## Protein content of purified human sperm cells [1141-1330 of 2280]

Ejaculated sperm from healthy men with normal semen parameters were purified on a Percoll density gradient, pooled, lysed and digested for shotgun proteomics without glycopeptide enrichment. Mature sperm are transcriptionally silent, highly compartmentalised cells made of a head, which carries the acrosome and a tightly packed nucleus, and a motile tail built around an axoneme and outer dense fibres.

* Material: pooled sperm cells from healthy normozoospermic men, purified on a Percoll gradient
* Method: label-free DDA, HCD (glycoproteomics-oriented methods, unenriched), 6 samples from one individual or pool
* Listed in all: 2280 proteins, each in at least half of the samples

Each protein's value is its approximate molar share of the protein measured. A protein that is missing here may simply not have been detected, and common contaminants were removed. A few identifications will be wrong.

| rank | gene | accession | description | amount (ppm) | found in |
| --- | --- | --- | --- | --- | --- |
| 1141 | SPATA31D3 | P0C874 | Spermatogenesis-associated protein 31D3 | 43 | 6/6 |
| 1142 | MOSPD3 | O75425 | Motile sperm domain-containing protein 3 | 43 | 6/6 |
| 1143 | UBE2I | P63279 | SUMO-conjugating enzyme UBC9 | 43 | 6/6 |
| 1144 | PYCR3 | Q53H96 | Pyrroline-5-carboxylate reductase 3 | 43 | 6/6 |
| 1145 | NQO2 | Q5TD07 | N-ribosyldihydronicotinamide:quinone dehydrogenase 2 | 43 | 6/6 |
| 1146 | GSTM1 | P09488 | Glutathione S-transferase Mu 1 | 43 | 6/6 |
| 1147 | ACTR3 | P61158 | Actin-related protein 3 | 43 | 6/6 |
| 1148 | ERO1B | Q86YB8 | ERO1-like protein beta | 43 | 6/6 |
| 1149 | MSRA | Q9UJ68 | Mitochondrial peptide methionine sulfoxide reductase | 43 | 6/6 |
| 1150 | LTA4H | P09960 | Leukotriene A-4 hydrolase | 42 | 6/6 |
| 1151 | CD9 | A0A7I2V3T0 | CD9 antigen | 42 | 6/6 |
| 1152 | KCTD14 | A0A087WUM3 |  | 42 | 6/6 |
| 1153 | PPP2R1B | P30154 | Serine/threonine-protein phosphatase 2A 65 kDa regulatory subunit A beta isoform | 42 | 6/6 |
| 1154 | SLC16A1 | P53985 | Monocarboxylate transporter 1 | 42 | 6/6 |
| 1155 | SURF4 | O15260 | Surfeit locus protein 4 | 42 | 6/6 |
| 1156 | ALMS1 | Q8TCU4 | Centrosome-associated protein ALMS1 | 42 | 6/6 |
| 1157 | CCS | J3KNF4 | Copper chaperone for superoxide dismutase | 42 | 6/6 |
| 1158 | QRICH2 | A0A7P0T7G7 | Glutamine rich 2 | 42 | 6/6 |
| 1159 | GFUS | Q13630 | GDP-L-fucose synthase | 42 | 6/6 |
| 1160 | RNASE3 | P12724 | Eosinophil cationic protein | 42 | 6/6 |
| 1161 | SEC13 | P55735 | Protein SEC13 homolog | 41 | 6/6 |
| 1162 | TMEM30A | Q9NV96 | Cell cycle control protein 50A | 41 | 6/6 |
| 1163 | TSSK4 | Q6SA08 | Testis-specific serine/threonine-protein kinase 4 | 41 | 6/6 |
| 1164 | AP1B1 | Q10567 | AP-1 complex subunit beta-1 | 41 | 6/6 |
| 1165 | DNAH10 | A0A669KB38 | Dynein axonemal heavy chain 10 | 41 | 6/6 |
| 1166 | ANTXRL | A6NF34 | Anthrax toxin receptor-like | 41 | 6/6 |
| 1167 | WFDC2 | Q14508 | WAP four-disulfide core domain protein 2 | 41 | 6/6 |
| 1168 | NAGA | P17050 | Alpha-N-acetylgalactosaminidase | 40 | 6/6 |
| 1169 | CFAP141 | Q5VU69 | Cilia- and flagella-associated protein 141 | 40 | 6/6 |
| 1170 | GLIPR1L2 | Q4G1C9 | GLIPR1-like protein 2 | 40 | 6/6 |
| 1171 | VAPB | O95292 | Vesicle-associated membrane protein-associated protein B/C | 40 | 6/6 |
| 1172 | CPA5 | Q8WXQ8 | Carboxypeptidase A5 | 40 | 6/6 |
| 1173 | RPS10-NUDT3 | A0A1W2PQS6 | Small ribosomal subunit protein eS10 | 40 | 6/6 |
| 1174 | BNIP3L | H0YBC7 | BCL2 interacting protein 3 like | 40 | 6/6 |
| 1175 | ZBTB43 | O43298 | Zinc finger and BTB domain-containing protein 43 | 40 | 6/6 |
| 1176 | THNSL1 | Q8IYQ7 | Threonine synthase-like 1 | 39 | 6/6 |
| 1177 | SCAMP3 | O14828 | Secretory carrier-associated membrane protein 3 | 39 | 6/6 |
| 1178 | MORN3 | Q6PF18 | MORN repeat-containing protein 3 | 39 | 6/6 |
| 1179 | SPATA31E1 | Q6ZUB1 | Spermatogenesis-associated protein 31E1 | 39 | 6/6 |
| 1180 | DCTN6 | E5RK00 | Dynactin subunit 6 | 39 | 6/6 |
| 1181 | RPL36 | Q9Y3U8 | Large ribosomal subunit protein eL36 | 39 | 6/6 |
| 1182 | IGBP1 | P78318 | Immunoglobulin-binding protein 1 | 39 | 6/6 |
| 1183 | PHPT1 | Q9NRX4 | 14 kDa phosphohistidine phosphatase | 39 | 6/6 |
| 1184 | KIF9 | Q9HAQ2 | Kinesin-like protein KIF9 | 39 | 6/6 |
| 1185 | VAMP4 | O75379 | Vesicle-associated membrane protein 4 | 39 | 6/6 |
| 1186 | AFG3L2 | Q9Y4W6 | Mitochondrial inner membrane m-AAA protease component AFG3L2 | 39 | 6/6 |
| 1187 | GSG1 | G3XAB9 | Germ cell associated 1 | 39 | 6/6 |
| 1188 | ACTR1B | P42025 | Beta-centractin | 39 | 6/6 |
| 1189 | SPMIP3 | Q5SVJ3 | Protein SPMIP3 | 38 | 6/6 |
| 1190 | NDUFS8 | O00217 | NADH dehydrogenase [ubiquinone] iron-sulfur protein 8, mitochondrial | 38 | 6/6 |
| 1191 | TEX38 | B7ZLT1 | C1orf223 protein | 38 | 6/6 |
| 1192 | DNAJC5 | Q9H3Z4 | DnaJ homolog subfamily C member 5 | 38 | 6/6 |
| 1193 | SLC25A11 | Q02978 | Mitochondrial 2-oxoglutarate/malate carrier protein | 38 | 6/6 |
| 1194 | MLEC | Q14165 | Malectin | 38 | 6/6 |
| 1195 | PRXL2A | Q9BRX8 | Peroxiredoxin-like 2A | 38 | 6/6 |
| 1196 | A0A3B3ISV5 | A0A3B3ISV5 | Leucine-rich repeat-containing protein 57 | 38 | 6/6 |
| 1197 | EIF3M | Q7L2H7 | Eukaryotic translation initiation factor 3 subunit M | 38 | 6/6 |
| 1198 | RPL5 | A0A2R8Y6J3 | Large ribosomal subunit protein uL18 | 38 | 6/6 |
| 1199 | AKR7A2 | O43488 | Aflatoxin B1 aldehyde reductase member 2 | 38 | 6/6 |
| 1200 | SMOC1 | Q9H4F8 | SPARC-related modular calcium-binding protein 1 | 38 | 6/6 |
| 1201 | DRICH1 | Q6PGQ1 | Aspartate-rich protein 1 | 38 | 6/6 |
| 1202 | DNAH3 | Q8TD57 | Dynein axonemal heavy chain 3 | 37 | 6/6 |
| 1203 | LCMT1 | Q9UIC8 | Leucine carboxyl methyltransferase 1 | 37 | 6/6 |
| 1204 | XPNPEP1 | Q9NQW7 | Xaa-Pro aminopeptidase 1 | 37 | 6/6 |
| 1205 | COX6A1 | P12074 | Cytochrome c oxidase subunit 6A1, mitochondrial | 37 | 6/6 |
| 1206 | ARPC5 | O15511 | Actin-related protein 2/3 complex subunit 5 | 37 | 6/6 |
| 1207 | SLC25A24 | Q6NUK1 | Mitochondrial adenyl nucleotide antiporter SLC25A24 | 37 | 6/6 |
| 1208 | CCDC81 | Q6ZN84 | Coiled-coil domain-containing protein 81 | 37 | 6/6 |
| 1209 | C16orf78 | Q8WTQ4 | Uncharacterized protein C16orf78 | 37 | 6/6 |
| 1210 | ZMYND12 | Q9H0C1 | Zinc finger MYND domain-containing protein 12 | 37 | 6/6 |
| 1211 | C1orf202 | A0A1W2PPE3 | Uncharacterized protein C1orf202 | 37 | 6/6 |
| 1212 | CATIP | Q7Z7H3 | Ciliogenesis-associated TTC17-interacting protein | 37 | 6/6 |
| 1213 | KNSTRN | Q9Y448 | Small kinetochore-associated protein | 37 | 6/6 |
| 1214 | DRC1 | Q96MC2 | Dynein regulatory complex protein 1 | 37 | 6/6 |
| 1215 | SUCLG2 | Q96I99 | Succinate--CoA ligase [GDP-forming] subunit beta, mitochondrial | 37 | 6/6 |
| 1216 | NUP188 | Q5SRE5 | Nucleoporin NUP188 | 37 | 6/6 |
| 1217 | BPHL | B4DML3 | Biphenyl hydrolase like | 37 | 6/6 |
| 1218 | ARL8B | Q9NVJ2 | ADP-ribosylation factor-like protein 8B | 37 | 6/6 |
| 1219 | LRRC74A | Q0VAA2 | Leucine-rich repeat-containing protein 74A | 36 | 6/6 |
| 1220 | OPA1 | O60313 | Dynamin-like GTPase OPA1, mitochondrial | 36 | 6/6 |
| 1221 | RPS27 | P42677 | Small ribosomal subunit protein eS27 | 36 | 6/6 |
| 1222 | TMEM31 | Q5JXX7 | Transmembrane protein 31 | 36 | 6/6 |
| 1223 | ARL3 | P36405 | ADP-ribosylation factor-like protein 3 | 36 | 6/6 |
| 1224 | TECR | Q9NZ01 | Very-long-chain enoyl-CoA reductase | 36 | 6/6 |
| 1225 | RAB1B | Q9H0U4 | Ras-related protein Rab-1B | 36 | 6/6 |
| 1226 | DNAH6 | Q9C0G6 | Dynein axonemal heavy chain 6 | 36 | 6/6 |
| 1227 | CCDC27 | Q2M243 | Coiled-coil domain-containing protein 27 | 35 | 6/6 |
| 1228 | PRSS58 | Q8IYP2 | Serine protease 58 | 35 | 6/6 |
| 1229 | IFT20 | Q8IY31 | Intraflagellar transport protein 20 homolog | 35 | 6/6 |
| 1230 | CIMIP1 | Q9H1P6 | Ciliary microtubule inner protein 1 | 35 | 6/6 |
| 1231 | OPA3 | Q9H6K4 | Optic atrophy 3 protein | 35 | 6/6 |
| 1232 | ATIC | P31939 | Bifunctional purine biosynthesis protein ATIC | 35 | 6/6 |
| 1233 | NDUFA10 | O95299 | NADH dehydrogenase [ubiquinone] 1 alpha subcomplex subunit 10, mitochondrial | 35 | 6/6 |
| 1234 | ARPC3 | O15145 | Actin-related protein 2/3 complex subunit 3 | 35 | 6/6 |
| 1235 | CSTB | P04080 | Cystatin-B | 35 | 6/6 |
| 1236 | TOMM20 | Q15388 | Mitochondrial import receptor subunit TOM20 homolog | 35 | 4/6 |
| 1237 | RAB8A | P61006 | Ras-related protein Rab-8A | 35 | 6/6 |
| 1238 | SPMAP2L | P0DJG4 | Sperm microtubule associated protein 2-like | 35 | 6/6 |
| 1239 | MECR | Q9BV79 | Enoyl-[acyl-carrier-protein] reductase, mitochondrial | 35 | 6/6 |
| 1240 | HDAC11 | B5MCQ6 | Histone deacetylase 11 | 35 | 6/6 |
| 1241 | PCYOX1 | Q9UHG3 | Prenylcysteine oxidase 1 | 34 | 6/6 |
| 1242 | COTL1 | Q14019 | Coactosin-like protein | 34 | 6/6 |
| 1243 | RPS26 | P62854 | Small ribosomal subunit protein eS26 | 34 | 6/6 |
| 1244 | GGACT | Q9BVM4 | Gamma-glutamylaminecyclotransferase | 34 | 6/6 |
| 1245 | NUDT2 | P50583 | Bis(5'-nucleosyl)-tetraphosphatase [asymmetrical] | 34 | 6/6 |
| 1246 | TRAP1 | Q12931 | Heat shock protein 75 kDa, mitochondrial | 34 | 6/6 |
| 1247 | TTC29 | Q8NA56 | Tetratricopeptide repeat protein 29 | 34 | 6/6 |
| 1248 | CARS | B4DKY1 |  | 34 | 6/6 |
| 1249 | GEMIN4 | I3L2C7 | Gem nuclear organelle associated protein 4 | 34 | 6/6 |
| 1250 | NPEPL1 | Q8NDH3 | Probable aminopeptidase NPEPL1 | 34 | 6/6 |
| 1251 | TBCB | A0A494C0X0 | Tubulin-folding cofactor B | 34 | 6/6 |
| 1252 | AP2S1 | X6R390 | AP complex subunit sigma | 34 | 6/6 |
| 1253 | ACADSB | P45954 | Short/branched chain specific acyl-CoA dehydrogenase, mitochondrial | 34 | 6/6 |
| 1254 | OTUB1 | J3KR44 |  | 34 | 6/6 |
| 1255 | CFAP44 | Q96MT7 | Cilia- and flagella-associated protein 44 | 33 | 6/6 |
| 1256 | RPL23A | K7EJV9 | Large ribosomal subunit protein uL23 | 33 | 6/6 |
| 1257 | NUBP1 | P53384 | Cytosolic Fe-S cluster assembly factor NUBP1 | 33 | 6/6 |
| 1258 | TEX264 | Q9Y6I9 | Testis-expressed protein 264 | 33 | 6/6 |
| 1259 | DNAI4 | Q5VTH9 | Dynein axonemal intermediate chain 4 | 33 | 6/6 |
| 1260 | RPS23 | P62266 | Small ribosomal subunit protein uS12 | 32 | 6/6 |
| 1261 | CRELD2 | Q6UXH1 | Protein disulfide isomerase CRELD2 | 32 | 6/6 |
| 1262 | EFCAB5 | A4FU69 | EF-hand calcium-binding domain-containing protein 5 | 32 | 6/6 |
| 1263 | SARS1 | Q5T5C7 | Serine--tRNA ligase, cytoplasmic | 32 | 6/6 |
| 1264 | NGLY1 | A0A6Q8PF23 | Peptide-N(4)-(N-acetyl-beta-glucosaminyl)asparagine amidase | 32 | 6/6 |
| 1265 | GRPEL1 | Q9HAV7 | GrpE protein homolog 1, mitochondrial | 32 | 6/6 |
| 1266 | NIPSNAP2 | O75323 | Protein NipSnap homolog 2 | 32 | 6/6 |
| 1267 | RPS7 | P62081 | Small ribosomal subunit protein eS7 | 32 | 6/6 |
| 1268 | GET4 | Q7L5D6 | Golgi to ER traffic protein 4 homolog | 32 | 6/6 |
| 1269 | LEMD1 | Q68G75 | LEM domain-containing protein 1 | 32 | 6/6 |
| 1270 | CFAP206 | Q8IYR0 | Cilia- and flagella-associated protein 206 | 32 | 6/6 |
| 1271 | DCTN5 | H3BUD2 | Dynactin subunit 5 | 32 | 6/6 |
| 1272 | CCDC90B | Q9GZT6 | Coiled-coil domain-containing protein 90B, mitochondrial | 32 | 6/6 |
| 1273 | M0QZK8 | M0QZK8 | gamma-glutamylcyclotransferase | 32 | 6/6 |
| 1274 | PSD3 | E5RJ29 | Pleckstrin and Sec7 domain containing 3 | 32 | 6/6 |
| 1275 | CHID1 | Q9BWS9 | Chitinase domain-containing protein 1 | 32 | 6/6 |
| 1276 | WDR64 | B1ANS9 | WD repeat-containing protein 64 | 32 | 6/6 |
| 1277 | PPP4R1 | Q8TF05 | Serine/threonine-protein phosphatase 4 regulatory subunit 1 | 31 | 6/6 |
| 1278 | NUDCD3 | Q8IVD9 | NudC domain-containing protein 3 | 31 | 6/6 |
| 1279 | PSAP | C9JIZ6 |  | 31 | 6/6 |
| 1280 | GAA | P10253 | Lysosomal alpha-glucosidase | 31 | 6/6 |
| 1281 | DPP3 | Q9NY33 | Dipeptidyl peptidase 3 | 31 | 6/6 |
| 1282 | RMC1 | K7ENL9 | Regulator of MON1-CCZ1 | 31 | 6/6 |
| 1283 | PDK3 | Q15120 | [Pyruvate dehydrogenase (acetyl-transferring)] kinase isozyme 3, mitochondrial | 31 | 6/6 |
| 1284 | NDUFS2 | O75306 | NADH dehydrogenase [ubiquinone] iron-sulfur protein 2, mitochondrial | 31 | 6/6 |
| 1285 | CSNK1A1 | U3KPX3 | non-specific serine/threonine protein kinase | 31 | 6/6 |
| 1286 | CYB5B | H3BUX2 | Cytochrome b5 type B | 31 | 6/6 |
| 1287 | CFAP43 | Q8NDM7 | Cilia- and flagella-associated protein 43 | 31 | 6/6 |
| 1288 | RPL21 | P46778 | Large ribosomal subunit protein eL21 | 31 | 6/6 |
| 1289 | PRSS8 | Q16651 | Prostasin | 31 | 6/6 |
| 1290 | RPL17 | J3KRX5 | Large ribosomal subunit protein uL22 | 31 | 6/6 |
| 1291 | TBCD | J3KR97 | Tubulin-specific chaperone D | 31 | 6/6 |
| 1292 | CCDC53 | F5GZ97 |  | 31 | 6/6 |
| 1293 | SPAG4 | Q9NPE6 | Sperm-associated antigen 4 protein | 31 | 6/6 |
| 1294 | CST3 | P01034 | Cystatin-C | 30 | 6/6 |
| 1295 | IDH3G | P51553 | Isocitrate dehydrogenase [NAD] subunit gamma, mitochondrial | 30 | 6/6 |
| 1296 | CBLN1 | P23435 | Cerebellin-1 | 30 | 6/6 |
| 1297 | EPHX2 | E5RFU2 | Bifunctional epoxide hydrolase 2 | 30 | 6/6 |
| 1298 | ARFIP1 | P53367 | Arfaptin-1 | 30 | 6/6 |
| 1299 | SPAG17 | Q6Q759 | Sperm-associated antigen 17 | 30 | 6/6 |
| 1300 | EDDM3A | Q14507 | Epididymal secretory protein E3-alpha | 30 | 6/6 |
| 1301 | SPOCK1 | Q08629 | Testican-1 | 30 | 6/6 |
| 1302 | PPP5C | H0YDU8 | Serine/threonine-protein phosphatase | 30 | 6/6 |
| 1303 | J3QQQ9 | J3QQQ9 | KOW domain-containing protein | 30 | 5/6 |
| 1304 | ZNHIT2 | Q9UHR6 | Zinc finger HIT domain-containing protein 2 | 30 | 6/6 |
| 1305 | APRT | H3BQZ9 | adenine phosphoribosyltransferase | 29 | 6/6 |
| 1306 | IQCF1 | Q8N6M8 | IQ domain-containing protein F1 | 29 | 6/6 |
| 1307 | UQCR10 | Q9UDW1 | Cytochrome b-c1 complex subunit 9 | 29 | 6/6 |
| 1308 | RPE | Q96AT9 | Ribulose-phosphate 3-epimerase | 29 | 6/6 |
| 1309 | LRRIQ4 | A6NIV6 | Leucine-rich repeat and IQ domain-containing protein 4 | 29 | 6/6 |
| 1310 | EIF4A2 | E7EQG2 | RNA helicase | 29 | 6/6 |
| 1311 | MT-CO1 | P00395 | Cytochrome c oxidase subunit 1 | 29 | 6/6 |
| 1312 | HSD17B8 | Q92506 | (3R)-3-hydroxyacyl-CoA dehydrogenase | 29 | 6/6 |
| 1313 | EIF3C | Q99613 | Eukaryotic translation initiation factor 3 subunit C | 29 | 6/6 |
| 1314 | PRDX2 | P32119 | Peroxiredoxin-2 | 29 | 6/6 |
| 1315 | ACTL10 | Q5JWF8 | Actin-like protein 10 | 29 | 6/6 |
| 1316 | AKAP14 | Q86UN6 | A-kinase anchor protein 14 | 29 | 6/6 |
| 1317 | ITIH1 | P19827 | Inter-alpha-trypsin inhibitor heavy chain H1 | 29 | 5/6 |
| 1318 | PPME1 | Q9Y570 | Protein phosphatase methylesterase 1 | 29 | 6/6 |
| 1319 | TTLL12 | Q14166 | Tubulin--tyrosine ligase-like protein 12 | 29 | 6/6 |
| 1320 | TBCE | A0A2R8Y5Q8 | Tubulin-specific chaperone E | 29 | 6/6 |
| 1321 | DDOST | P39656 | Dolichyl-diphosphooligosaccharide--protein glycosyltransferase 48 kDa subunit | 29 | 6/6 |
| 1322 | CHDH | Q8NE62 | Choline dehydrogenase, mitochondrial | 28 | 6/6 |
| 1323 | DNAH12 | E9PG32 | Dynein axonemal heavy chain 12 | 28 | 6/6 |
| 1324 | GSN | P06396 | Gelsolin | 28 | 6/6 |
| 1325 | MPC1L | P0DKB6 | Mitochondrial pyruvate carrier 1-like protein | 28 | 6/6 |
| 1326 | SPEF2 | Q9C093 | Sperm flagellar protein 2 | 28 | 6/6 |
| 1327 | TNPO2 | A0A075B780 | Transportin-1 | 28 | 6/6 |
| 1328 | YWHAB | P31946 | 14-3-3 protein beta/alpha | 28 | 6/6 |
| 1329 | CCDC196 | A0A286YFE0 | Coiled-coil domain containing 196 | 28 | 6/6 |
| 1330 | RNF138 | Q8WVD3 | E3 ubiquitin-protein ligase RNF138 | 28 | 6/6 |